== Proteins co-immunoprecipitated with PER2 from mouse liver nuclear extract, compared with a control antibody ==

PER2 is a core repressor of the mammalian circadian clock. In the night it forms a nuclear complex with CRY proteins and casein kinase 1 delta, and that complex shuts down CLOCK–BMAL1-driven transcription. Nuclear extracts were prepared from livers of wild-type mice collected at ZT19, in the night, with each sample pooled from several animals. The extracts were immunoprecipitated with an anti-PER2 antibody or with a non-specific control immunoglobulin.

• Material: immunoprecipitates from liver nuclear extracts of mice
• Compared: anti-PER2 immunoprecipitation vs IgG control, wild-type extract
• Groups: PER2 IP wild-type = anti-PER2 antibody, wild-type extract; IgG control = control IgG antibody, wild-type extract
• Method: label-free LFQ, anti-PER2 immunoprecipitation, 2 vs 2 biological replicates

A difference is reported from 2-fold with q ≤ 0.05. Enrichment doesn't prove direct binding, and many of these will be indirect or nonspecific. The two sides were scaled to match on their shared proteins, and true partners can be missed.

Of 455 proteins compared, 124 were enriched.

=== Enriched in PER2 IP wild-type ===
Per2 [O54943]: 3100-fold, q=2e-07; Clock [O08785]: 2200-fold, q=5e-07; Per1 [O35973]: 1800-fold, q=5e-07; Yeats2 [Q3TUF7]: 180-fold, q=2e-05; Hira [Q61666]: 160-fold, q=1e-05; Ubn1 [Q4G0F8]: 34-fold, q=3e-05; Ogt [Q8CGY8]: 28-fold, q=7e-05; Uchl5 [Q9WUP7]: 23-fold, q=9e-05; Nono [Q99K48]: 18-fold, q=3e-06.
Hcfc1 [Q61191]: 16-fold, q=6e-07; Sfpq [Q8VIJ6]: 16-fold, q=6e-07; Raver1 [Q9CW46]: 7.1-fold, q=0.001; Nfrkb [Q6PIJ4]: 7-fold, q=2e-05; Ino80e [Q8R359]: 6.5-fold, q=0.0003; Jmjd1c [Q69ZK6]: 6.3-fold, q=4e-05; Dmap1 [Q9JI44]: 6.2-fold, q=0.0002; Ino80 [Q6ZPV2]: 5.7-fold, q=9e-05; Actr8 [Q8R2S9]: 5.6-fold, q=0.0004.
Ifi207 [D3Z2E7]: 5.4-fold, q=0.0004; Nup35 [Q8R4R6]: 5.3-fold, q=0.0004; Ep400 [Q8CHI8]: 5-fold, q=3e-05; Nup107 [Q8BH74]: 4.9-fold, q=0.01; Rpl24 [Q8BP67]: 4.8-fold, q=0.0006; Setd1a [E9PYH6]: 4.3-fold, q=0.005; Cyb5r3 [Q9DCN2]: 4.3-fold, q=0.0003; Rbm33 [Q9CXK9]: 4.3-fold, q=5e-05; Zfp217 [Q3U0X6]: 4.2-fold, q=0.004.
Ep300 [B2RWS6]: 4.2-fold, q=0.0006; Ahctf1 [Q8CJF7]: 4.1-fold, q=0.002; Jup [Q02257]: 4.1-fold, q=0.0006; Nup133 [Q8R0G9]: 4.1-fold, q=0.0006; H1-3/H1-2 [P43277]: 4.1-fold, q=6e-05; C1qb [P14106]: 4-fold, q=0.0005; Chd8 [Q09XV5]: 4-fold, q=0.001; Wdr5 [P61965]: 3.9-fold, q=0.002; Wiz [O88286]: 3.6-fold, q=0.0002.
Nup160 [Q9Z0W3]: 3.6-fold, q=0.003; Actl6a [Q9Z2N8]: 3.6-fold, q=0.0001; Trim28 [Q62318]: 3.6-fold, q=0.0004; Dido1 [Q8C9B9]: 3.6-fold, q=9e-05; Rorc [P51450]: 3.4-fold, q=0.002; Yy1 [Q00899]: 3.4-fold, q=0.0004; Yeats4 [Q9CR11]: 3.3-fold, q=0.0009; Ubr5 [Q80TP3]: 3.1-fold, q=0.0002; Nup50 [Q9JIH2]: 3.1-fold, q=7e-05.
Eef1a1/Eef1a2 [P10126]: 3.1-fold, q=0.001; Adnp [Q9Z103]: 3-fold, q=0.0004; Nup153 [E9Q3G8]: 2.9-fold, q=2e-05; Map4 [P27546]: 2.9-fold, q=0.0003; Kifc1 [Q9QWT9]: 2.9-fold, q=0.002; Trrap [Q80YV3]: 2.9-fold, q=2e-05; Hspa5 [P20029]: 2.8-fold, q=0.0009; Nup98 [Q6PFD9]: 2.8-fold, q=0.001; Hdac1 [O09106]: 2.7-fold, q=0.007.
Csnk2b [P67871]: 2.7-fold, q=0.004; Isg20l2 [Q3U1G5]: 2.6-fold, q=0.0003; Ruvbl1 [P60122]: 2.6-fold, q=0.0002; C1qc [Q02105]: 2.6-fold, q=0.002; Rbbp5 [Q8BX09]: 2.5-fold, q=0.009; Dst [Q91ZU6]: 2.5-fold, q=0.003; Dcaf1 [Q80TR8]: 2.5-fold, q=0.006; Kpnb1 [P70168]: 2.5-fold, q=8e-05; Kpna1 [Q60960]: 2.5-fold, q=0.0002.
Kpna6 [O35345]: 2.5-fold, q=0.001; Slc27a2 [O35488]: 2.4-fold, q=0.002; Zfp512b [B7ZCR6]: 2.4-fold, q=0.0002; Znf148 [Q61624]: 2.4-fold, q=0.003; Slc27a5 [Q4LDG0]: 2.4-fold, q=0.007; Ruvbl2 [Q9WTM5]: 2.4-fold, q=0.0002; Rab34 [A0A140LIX7]: 2.4-fold, q=0.003; Ccar2 [Q8VDP4]: 2.4-fold, q=0.005; Nr3c1 [P06537]: 2.3-fold, q=0.004.
Sec61a1 [P61620]: 2.3-fold, q=0.003; Ints12 [Q9D168]: 2.2-fold, q=0.0004; Zfr [O88532]: 2.2-fold, q=0.0005; Gtf3c2 [Q8BL74]: 2.2-fold, q=0.004; Gtf3c1 [Q8K284]: 2.1-fold, q=0.002; Kat2b [Q9JHD1]: 2.1-fold, q=0.005; Kpna4 [O35343]: 2.1-fold, q=0.003; Gtf3c4 [Q8BMQ2]: 2.1-fold, q=0.02; Nfix [P70257]: 2.1-fold, q=0.001.
Ncor2 [Q9WU42]: 2.1-fold, q=0.0007; Hdac2 [P70288]: 2.1-fold, q=0.004; Ncor1 [Q60974]: 2-fold, q=0.003; Ddb1 [Q3U1J4]: 2-fold, q=0.005; Gatad2b [Q8VHR5]: 2-fold, q=0.01.

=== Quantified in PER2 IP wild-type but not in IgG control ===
Cry2 [Q9R194]: 2/2 replicates; Csnk1d [Q9DC28]: 2/2 replicates; Bmal1 [Q9WTL8]: 2/2 replicates; Pspc1 [Q8R326]: 2/2 replicates; Cry1 [P97784]: 2/2 replicates; Per3 [O70361]: 2/2 replicates; Sin3a [Q60520]: 2/2 replicates; Cabin1 [G3X8Q1]: 2/2 replicates; Kat14 [Q8CID0]: 2/2 replicates; Kansl3 [A2RSY1]: 2/2 replicates; Mcrs1 [Q99L90]: 2/2 replicates; Rbl2 [Q64700]: 2/2 replicates; Zzz3 [Q6KAQ7]: 2/2 replicates; Ap2a2 [P17427]: 2/2 replicates; Iglc2 [P01844]: 2/2 replicates; Csnk1e [Q9JMK2]: 2/2 replicates; Sap130 [Q8BIH0]: 2/2 replicates; Mbip [Q99LQ1]: 2/2 replicates; Epc2 [Q8C0I4]: 2/2 replicates; Kansl1 [Q80TG1]: 2/2 replicates; Brd8 [Q8R3B7]: 2/2 replicates; Ap2b1/Ap1b1 [Q9DBG3]: 2/2 replicates; Kansl2 [Q8BQR4]: 2/2 replicates; Igkv6-17 [P01633]: 2/2 replicates; Sp1 [O89090]: 2/2 replicates; Rpl36a [P83882]: 2/2 replicates; Sin3b [Q62141]: 2/2 replicates; Map7 [O88735]: 2/2 replicates; H1-5 [P43276]: 2/2 replicates; Cipc [Q8R0W1]: 2/2 replicates.
Zscan26 [Q5RJ54]: 2/2 replicates; Fcgr1 [P26151]: 2/2 replicates; Brd10 [H3BKP8]: 2/2 replicates; Fbrs [Q8R089]: 2/2 replicates; Dcaf7 [P61963]: 2/2 replicates; Csnk2a2 [O54833]: 2/2 replicates; Tbl1xr1 [Q8BHJ5]: 2/2 replicates; Dnttip1 [Q99LB0]: 2/2 replicates.

Core clock proteins are among the most strongly enriched: PER1, PER2, PER3, CRY1, CRY2, CK1δ (Csnk1d), CLOCK and BMAL1. Chromatin regulators such as SIN3A, HDAC2, HCFC1, OGT and INO80 complex subunits are also enriched. Part of this non-clock signal is also recovered when the same antibody is used on extract from Per1/2 knockout mice, so some of it is likely antibody-specific background and not bona fide PER2 partners.